**EIF3F (Eukaryotic translation initiation factor 3 subunit F) in Equus caballus**

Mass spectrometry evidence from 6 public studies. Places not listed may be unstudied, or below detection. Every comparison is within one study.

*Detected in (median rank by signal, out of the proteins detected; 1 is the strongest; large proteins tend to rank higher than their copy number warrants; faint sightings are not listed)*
• articular cartilage: #550 of 3000 (1 study)
• superficial digital flexor tendon: #740 of 4600 (1 study)
• common digital extensor tendon: #800 of 3800 (1 study)
• deep digital flexor tendon: #840 of 3900 (1 study)
• myofibroblasts: #1000 of 3200 (1 study)
• endometrium: #1200 of 2000 (1 study)
• left ventricle: #1900 of 2700 (1 study)
• left atrium: #2300 of 3800 (2 studies, 1500 to 3000)
• right atrium: #2300 of 3900 (2 studies, 1600 to 3100)